MMV1091186 versus untreated P. falciparum 3D7-infected red blood cells: metabolite changes

Purified P. falciparum 3D7-infected human red blood cells were exposed for 2.5 hours to ten times the IC50 of MMV1091186 and compared with untreated cells. The compound was examined in a study of ways to interfere with the parasite's cytoplasmic isoleucyl-tRNA synthetase.

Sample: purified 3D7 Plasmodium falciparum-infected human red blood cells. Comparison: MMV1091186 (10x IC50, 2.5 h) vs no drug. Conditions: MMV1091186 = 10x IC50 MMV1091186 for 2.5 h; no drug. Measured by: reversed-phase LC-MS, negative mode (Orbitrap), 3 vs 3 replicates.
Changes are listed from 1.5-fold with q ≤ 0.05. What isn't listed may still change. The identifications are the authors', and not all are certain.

Of 132 compounds compared, 6 were higher and 1 lower in “MMV1091186” than in “no drug”.

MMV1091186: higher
- dCDP  2-fold, 3/3 agree
- CDP  1.8-fold, 3/3 agree
- UDP  1.6-fold, 3/3 agree
- dTMP  1.6-fold, 3/3 agree
- dTDP  1.5-fold, 3/3 agree
- dAMP  1.5-fold, 3/3 agree

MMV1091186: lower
- Glutathione  1.6-fold, 3/3 agree

The response is modest. It is limited mainly to a 1.5- to 2-fold rise in nucleotide diphosphates and monophosphates such as dCDP, CDP, UDP and dTMP. Reduced glutathione falls 1.6-fold.